Title: Putative membrane bound hemoprotein (CTHT_0041440), Chaetomium thermophilum

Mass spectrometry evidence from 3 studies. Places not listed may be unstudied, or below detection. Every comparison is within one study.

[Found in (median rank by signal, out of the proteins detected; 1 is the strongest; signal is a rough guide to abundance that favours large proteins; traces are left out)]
* cultured cells: #560 of 5000 (1 study)
* mycelium: #1600 of 3700 (1 study)

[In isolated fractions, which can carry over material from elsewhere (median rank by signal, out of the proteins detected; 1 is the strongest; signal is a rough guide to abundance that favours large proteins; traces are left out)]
* cultured cells, high-molecular-weight SEC fractions: #460 of 3000 (1 study)